== Dimethyladenosine transferase (dim1), Schizosaccharomyces pombe ==

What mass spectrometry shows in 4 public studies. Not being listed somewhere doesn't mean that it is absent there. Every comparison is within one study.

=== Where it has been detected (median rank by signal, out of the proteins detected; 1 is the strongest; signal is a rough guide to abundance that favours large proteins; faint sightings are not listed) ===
cultured cells; #1400 of 3000 (2 studies)

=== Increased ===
phosphate starvation for 12 h vs phosphate-replete medium, in culture medium of Schizosaccharomyces pombe cells grown in defined synthetic medium for 12 h: 5.6× (n=3)

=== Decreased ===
phosphate-free medium for 4 h vs before starvation, in Schizosaccharomyces pombe whole-cell lysates: 1.5×
phosphate-free medium for 8 h vs before starvation, in Schizosaccharomyces pombe whole-cell lysates: 2×
phosphate-free medium for 12 h vs before starvation, in Schizosaccharomyces pombe whole-cell lysates: 1.9×
phosphate-free medium for 24 h vs before starvation, in Schizosaccharomyces pombe whole-cell lysates: 1.6×